# Baker's yeast grown in shaken versus static liquid YPD culture (rows 1–170 of 341)

Saccharomyces cerevisiae was grown overnight at 30 °C in YPD either in a flask shaken at 180 rpm or in an unshaken tube. Shaking aerates the culture, allowing respiration alongside fermentation and giving the highest biomass, while static cultures become oxygen-limited. Whole-cell proteomes of the two formats are compared.

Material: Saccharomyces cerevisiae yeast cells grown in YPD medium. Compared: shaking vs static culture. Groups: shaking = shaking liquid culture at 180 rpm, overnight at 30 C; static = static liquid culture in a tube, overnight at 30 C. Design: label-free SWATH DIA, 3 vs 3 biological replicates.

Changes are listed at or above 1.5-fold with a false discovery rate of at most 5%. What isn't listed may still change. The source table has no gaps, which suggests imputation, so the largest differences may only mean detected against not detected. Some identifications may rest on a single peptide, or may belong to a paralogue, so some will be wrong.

Of 1257 proteins tested, 144 were higher and 197 lower in “shaking” than in “static”.

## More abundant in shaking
gene,protein_name,factor,replicates_agreeing,q
CENPK1137D_177,NADH:ubiquinone reductase (non-electrogenic),14-fold,3/3,3e-05
CENPK1137D_1399,Adenosine kinase,11-fold,3/3,0.001
CENPK1137D_1339,Cyc1p,10-fold,3/3,0.004
CENPK1137D_559,S-adenosylmethionine synthase,10-fold,3/3,3e-06
CENPK1137D_1055,Pet10p,8.8-fold,3/3,4e-06
CENPK1137D_2104,"Acetylornithine aminotransferase, mitochondrial",6.3-fold,3/3,0.0004
sod2,Superoxide dismutase,6.2-fold,3/3,0.0002
CENPK1137D_1214,ornithine carbamoyltransferase,6.2-fold,3/3,3e-05
PET9,ADP/ATP translocase,6-fold,3/3,6e-05
RAS1_2,Ras GTPase,6-fold,3/3,0.01
CENPK1137D_424,thioredoxin-dependent peroxiredoxin,5.8-fold,3/3,3e-06
CENPK1137D_4893,ADP/ATP translocase,5.6-fold,3/3,1e-05
CENPK1137D_1286,Nucleolar protein 9,5.5-fold,3/3,0.03
FAA1_1,Long-chain-fatty-acid--CoA ligase 1,5.5-fold,3/3,2e-05
CENPK1137D_3015,Ubiquitin fusion degradation protein 1,5.4-fold,3/3,0.05
CENPK1137D_1111,Phosphoenolpyruvate carboxykinase (ATP),5.4-fold,3/3,0.04
CENPK1137D_1398,Superoxide dismutase,5.2-fold,3/3,6e-05
CENPK1137D_498,Ahp1p,5.1-fold,3/3,2e-05
CENPK1137D_3666,Nuclear transport factor 2,5-fold,3/3,0.008
K7_PDS5,K7_Pds5p,5-fold,3/3,0.04
K7_MVD1,Diphosphomevalonate decarboxylase,5-fold,3/3,0.04
CENPK1137D_1572,Histone H1,4.8-fold,3/3,0.05
BNA4,Kynurenine 3-monooxygenase,4.7-fold,3/3,0.05
SU7_1662,Sqt1p,4.6-fold,3/3,0.03
CENPK1137D_1799,Hsp82p,4.5-fold,3/3,0.01
CENPK1137D_3622,Eukaryotic translation initiation factor 5A,4.3-fold,3/3,0.0001
CENPK1137D_4357,Cytochrome b-c1 complex subunit 7,4.2-fold,3/3,0.007
CENPK1137D_1370,Mir1p,4.1-fold,3/3,4e-06
CENPK1137D_1713,Uncharacterized protein,4.1-fold,3/3,0.004
CENPK1137D_312,Pre8p,4.1-fold,3/3,3e-05
K7_YGL157W,K7_Ygl157wp,3.8-fold,3/3,0.007
TIF6,Eukaryotic translation initiation factor 6,3.8-fold,3/3,7e-05
DRE2,Fe-S cluster assembly protein DRE2,3.8-fold,3/3,0.0006
VIN7_9000,YML079W-like protein,3.6-fold,3/3,0.01
CENPK1137D_1817,Copper transport protein,3.6-fold,3/3,0.02
COX2,Cytochrome c oxidase subunit 2,3.6-fold,3/3,0.03
CENPK1137D_4500,Citrate synthase,3.6-fold,3/3,7e-05
CENPK1137D_4877,Cor1p,3.5-fold,3/3,0.01
CENPK1137D_1884,"Cytochrome b-c1 complex subunit 2, mitochondrial",3.4-fold,3/3,2e-05
BNA5,Kynureninase,3.1-fold,3/3,0.05
CENPK1137D_550,Diphthine methyl ester synthase,3.1-fold,3/3,0.0007
SAM2,S-adenosylmethionine synthase,3-fold,3/3,3e-05
CENPK1137D_377,3-hydroxy-3-methylglutaryl coenzyme A reductase,3-fold,3/3,0.02
CENPK1137D_3630,"Cytochrome b-c1 complex subunit Rieske, mitochondrial",3-fold,3/3,0.003
CENPK1137D_2113,D-ribose-5-phosphate ketol-isomerase,2.8-fold,3/3,0.004
CENPK1137D_2668,Sis1p,2.8-fold,3/3,0.0005
TIF34,Eukaryotic translation initiation factor 3 subunit I,2.7-fold,3/3,0.002
CENPK1137D_1673,Acetyl-CoA acetyltransferase,2.6-fold,3/3,3e-05
CENPK1137D_1769,Spe3p,2.6-fold,3/3,6e-05
CENPK1137D_820,FK506-binding protein,2.6-fold,3/3,0.0002
CENPK1137D_1609,Glutathione reductase,2.6-fold,3/3,0.003
CENPK1137D_3841,Aminomethyltransferase,2.6-fold,3/3,0.004
CENPK1137D_4473,Hbn1p,2.6-fold,3/3,0.02
CENPK1137D_384,3-hydroxy-3-methylglutaryl coenzyme A synthase,2.6-fold,3/3,0.01
CENPK1137D_3943,tRNA (guanine(26)-N(2))-dimethyltransferase,2.5-fold,3/3,0.009
CENPK1137D_573,Pre-mRNA-processing factor 19,2.5-fold,3/3,0.05
EC1118_1G1_5677g,Nitric oxide dioxygenase,2.5-fold,3/3,0.0001
K7_COX15,K7_Cox15p,2.4-fold,3/3,0.01
YER094C,PUP3-like protein,2.4-fold,3/3,0.0006
IMD,Inosine-5'-monophosphate dehydrogenase,2.3-fold,3/3,0.0004
CENPK1137D_1174,Dihydroorotate dehydrogenase (fumarate),2.3-fold,3/3,0.003
CENPK1137D_1583,Isopentenyl-diphosphate Delta-isomerase,2.3-fold,3/3,0.0005
CENPK1137D_4623,Ecm33p,2.3-fold,3/3,0.0009
VIN7_1356,"Protein ARG5,6, mitochondrial",2.3-fold,3/3,0.003
CENPK1137D_2317,Multiprotein-bridging factor 1,2.3-fold,3/3,0.0002
CENPK1137D_3141,Squalene monooxygenase,2.3-fold,3/3,4e-05
CENPK1137D_3609,low-specificity L-threonine aldolase,2.2-fold,3/3,0.0001
CENPK1137D_4905,ATP synthase subunit alpha,2.2-fold,3/3,2e-05
CENPK1137D_2146,Phosphoribosylaminoimidazole carboxylase,2.2-fold,3/3,0.001
CENPK1137D_1621,ATP synthase subunit 4,2.2-fold,3/3,0.0005
CENPK1137D_3659,"Protein FMP52, mitochondrial",2.2-fold,3/3,0.03
CENPK1137D_352,"1,3-beta-glucanosyltransferase",2.2-fold,3/3,0.03
CENPK1137D_1304,Glyceraldehyde-3-phosphate dehydrogenase,2.2-fold,3/3,0.02
CENPK1137D_2809,SEC14 homolog 3,2.1-fold,3/3,0.0001
VIN7_0671,YDL086W-like protein,2.1-fold,3/3,0.02
CENPK1137D_378,FK506-binding protein,2.1-fold,3/3,0.001
CENPK1137D_363,alcohol dehydrogenase (NADP(+)),2.1-fold,3/3,0.0008
VIN7_0432,Ctp1p,2.1-fold,3/3,0.0006
CENPK1137D_2158,Succinate--CoA ligase,2.1-fold,3/3,0.0008
VIN7_0427,Peptide hydrolase,2.1-fold,3/3,0.0004
CENPK1137D_790,Dihydroorotase,2.1-fold,3/3,0.01
CENPK1137D_5345,Alpha-NAC,2-fold,3/3,0.0004
CENPK1137D_990,"ATP synthase subunit d, mitochondrial",2-fold,3/3,0.003
CENPK1137D_3700,Adenosine 5'-monophosphoramidase HNT1,2-fold,3/3,0.02
CENPK1137D_541,Acetyl-coenzyme A synthetase,2-fold,3/3,7e-05

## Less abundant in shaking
gene_name,name,factor,replicates_agreeing,q
PGM2,"phosphoglucomutase (alpha-D-glucose-1,6-bisphosphate-dependent)",83-fold,3/3,0.002
CENPK1137D_2713,Uncharacterized protein,51-fold,3/3,9e-06
HXK1,Phosphotransferase,45-fold,3/3,1e-07
EC1118_1D0_6326g,Hxt7p,30-fold,3/3,3e-07
CENPK1137D_557,Tfs1p,25-fold,3/3,0.0008
SU7_1841,Eukaryotic translation initiation factor 5A,24-fold,3/3,3e-06
CENPK1137D_3863,Coproporphyrinogen oxidase,18-fold,3/3,0.0002
CENPK1137D_4279,thioredoxin-dependent peroxiredoxin,18-fold,3/3,0.002
CENPK1137D_4516,Hsp30p,17-fold,3/3,0.0001
K7_PGM2,"Phosphoglucomutase (alpha-D-glucose-1,6-bisphosphate-dependent)",15-fold,3/3,6e-06
EC1118_1E8_2718g,Gag-Pol-p199,15-fold,3/3,0.008
CENPK1137D_442,Erg3p,14-fold,3/3,0.0004
CENPK1137D_4858,Mal32p,13-fold,3/3,2e-05
SUC2,Saccharase,13-fold,3/3,2e-05
CENPK1137D_4457,Phosphotransferase,12-fold,3/3,4e-07
YJR010W,Sulfate adenylyltransferase,12-fold,3/3,0.001
CENPK1137D_1851,"Alpha-1,4 glucan phosphorylase",11-fold,3/3,0.0002
CENPK1137D_4343,Phosphotransferase,11-fold,3/3,7e-05
SUC7,Saccharase,11-fold,3/3,3e-05
K7_IZH2,K7_Izh2p,11-fold,3/3,0.006
CENPK1137D_232,Mannosyl-oligosaccharide glucosidase,9.9-fold,3/3,0.0004
CENPK1137D_36,Lysophospholipase,9.8-fold,3/3,0.005
CENPK1137D_1397,CTP synthase,9.4-fold,3/3,0.002
CENPK1137D_2634,Leukotriene A(4) hydrolase,9.3-fold,3/3,0.03
TY2B-DR3,Transposon Ty2-DR3 Gag-Pol polyprotein,8.8-fold,3/3,0.005
CENPK1137D_4550,Succinate-semialdehyde dehydrogenase,8.7-fold,3/3,0.02
CENPK1137D_1876,Glycogen debrancher,8.7-fold,3/3,6e-05
VIN7_2021,Phosphopyruvate hydratase,8.7-fold,3/3,4e-06
EC1118_1K5_1332g,Lap4p,8.5-fold,3/3,0.002
TIR3,Tir3p,8.4-fold,3/3,8e-05
CENPK1137D_899,Lap4p,7.7-fold,3/3,0.003
CENPK1137D_1249,Glyceraldehyde-3-phosphate dehydrogenase,7.3-fold,3/3,0.02
CENPK1137D_2854,Gpg1p,7.2-fold,3/3,0.02
CENPK1137D_3475,Rgi1p,7.1-fold,3/3,0.0004
CENPK1137D_4598,Yro2p,6.9-fold,3/3,0.02
CENPK1137D_4693,alcohol dehydrogenase,6.7-fold,3/3,0.0001
CENPK1137D_3397,calcium/calmodulin-dependent protein kinase,6.6-fold,3/3,0.001
CENPK1137D_2192,Ale1p,6.3-fold,3/3,7e-05
CENPK1137D_50,Fms1p,6.1-fold,3/3,0.02
CENPK1137D_235,Tsl1p,6.1-fold,3/3,7e-05
CENPK1137D_3746,Rpp1ap,5.8-fold,3/3,3e-05
CENPK1137D_1107,Rpl40ap,5.7-fold,3/3,0.0006
SCS3,Acyl-coenzyme A diphosphatase SCS3,5.3-fold,3/3,0.04
CENPK1137D_4156,E3 ubiquitin ligase complex SCF subunit,5.2-fold,3/3,0.03
CENPK1137D_1406,60S ribosomal protein L39,5.2-fold,3/3,2e-05
CENPK1137D_2033,Aus1p,5.2-fold,3/3,0.03
CENPK1137D_3608,Fumarate reductase,4.7-fold,3/3,6e-05
CENPK1137D_5389,Rpl14bp,4.7-fold,3/3,1e-06
CENPK1137D_5177,Cab2p,4.6-fold,3/3,0.0002
VIN7_4101,Ygp1p,4.5-fold,3/3,0.007
CENPK1137D_3646,"1,4-alpha-glucan-branching enzyme",4.4-fold,3/3,0.001
YGR060W,ERG25-like protein,4.4-fold,3/3,0.0001
CENPK1137D_1278,Bbc1p,4.4-fold,3/3,0.04
MET10,Met10 protein,4.3-fold,3/3,3e-05
CENPK1137D_1434,Sulfite reductase [NADPH] subunit beta,4.3-fold,3/3,2e-05
CENPK1137D_808,Ornithine aminotransferase,4.2-fold,3/3,3e-06
CENPK1137D_2766,Gor1p,4.1-fold,3/3,0.02
CENPK1137D_4345,Protein disulfide-isomerase,4-fold,3/3,0.001
RNR2_1,"Ribonucleotide-diphosphate reductase (RNR), small subunit",3.9-fold,3/3,0.006
IMA1A,"Oligo-1,6-glucosidase IMA1",3.9-fold,3/3,3e-05
CENPK1137D_2482,NAD(P)H-hydrate epimerase,3.8-fold,3/3,0.02
CENPK1137D_4977,Efb1p,3.7-fold,3/3,5e-06
CENPK1137D_289,Glutamate decarboxylase,3.7-fold,3/3,0.0005
CENPK1137D_4397,Rpl35bp,3.5-fold,3/3,2e-05
VIN7_0636,YDL124W-like protein,3.5-fold,3/3,0.0003
FAA4_1,Long-chain fatty acid-CoA ligase,3.5-fold,3/3,1e-05
CENPK1137D_2919,Acyl-CoA desaturase,3.5-fold,3/3,4e-05
CENPK1137D_3804,Glycerol-3-phosphate dehydrogenase,3.4-fold,3/3,3e-05
CENPK1137D_4464,Grx1p,3.3-fold,3/3,0.0003
CENPK1137D_5006,glycerol-1-phosphatase,3.2-fold,3/3,3e-05
CENPK1137D_645,Dcs1p,3.2-fold,3/3,0.0003
CENPK1137D_3752,L34,3.2-fold,3/3,3e-06
K7_RPL16A,L21,3.1-fold,3/3,1e-05
VIN7_2388,Phosphoglycerate dehydrogenase,3-fold,3/3,0.007
FRD1_1,Fumarate reductase,3-fold,3/3,7e-05
CENPK1137D_3854,Mrh1p,3-fold,3/3,0.0004
CENPK1137D_3146,Rnr4p,2.9-fold,3/3,4e-06
CENPK1137D_3894,Tps2p,2.9-fold,3/3,0.0005
CENPK1137D_1079,uroporphyrinogen-III C-methyltransferase,2.8-fold,3/3,0.005
PGK1,Phosphoglycerate kinase,2.8-fold,3/3,2e-05
LIA1,Deoxyhypusine hydroxylase,2.8-fold,3/3,2e-05
CENPK1137D_2940,L30,2.7-fold,3/3,0.0001
CENPK1137D_1387,L37A,2.7-fold,3/3,3e-05
K7_BDH1,K7_Bdh1p,2.7-fold,3/3,0.001
CENPK1137D_697,Large ribosomal subunit protein eL38,2.7-fold,3/3,7e-05

Respiratory and mitochondrial proteins are higher in shaken cultures, including the NADH dehydrogenase NDI1 type enzyme, Cyc1p, ADP/ATP translocases, a cytochrome b-c1 subunit and Mir1p, together with superoxide dismutases and Ahp1p. Coproporphyrinogen oxidase and Erg3p, which yeast induce under low oxygen, are lower, as are hexokinase 1, Hxt7p, phosphoglucomutase, invertase, Mal32p, glycogen enzymes and Hsp30p. The two cultures reach different cell densities overnight, so growth phase may contribute to the differences.